## Homo sapiens ZNF823 (Zinc finger protein 823)

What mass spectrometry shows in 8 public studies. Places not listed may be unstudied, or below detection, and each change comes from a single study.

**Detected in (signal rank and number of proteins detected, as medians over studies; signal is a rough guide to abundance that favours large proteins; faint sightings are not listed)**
THP-1 cells	#3900 of 7100 (1 study)

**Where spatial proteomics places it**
nucleus	NCI-H1975 cells, NCI-H2009 cells

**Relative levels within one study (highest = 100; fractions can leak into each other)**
NALM-16 cells 100, KARPAS-45 cells 91, ALL-SIL cells 89, PEER cells 88, down to CCRF-SB cells 35

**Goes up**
induced hepatocytes vs iPSCs, both control [induced hepatocytes differentiated from human iPSCs in culture vs human induced pluripotent stem cells]: 2.3x (n=5)

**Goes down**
doxycycline-induced SPG7 E409Q vs uninduced (DMSO) [human HEK cells with inducible His-tagged SPG7]: 2.1x (n=5)
compound T (48 h) vs DMSO [human LNCaP cells]: 2.4x (n=3)
IFN-γ (48 h) vs no IFN-γ, both with PTP4A1 siRNA [human NCI-H1944 lung adenocarcinoma cells]: 1.4x (n=3)
500 nM brequinar (7 days) vs DMSO [human PaTu-8902 pancreatic cancer cells]: 1.4x (n=3)
5 uM brequinar (7 days) vs DMSO [human PaTu-8902 pancreatic cancer cells]: 1.7x (n=3)

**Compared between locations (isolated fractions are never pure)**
nucleus vs cytosol, resting cells [Homo sapiens CD4+ T cells]: 3.4x higher (n=3)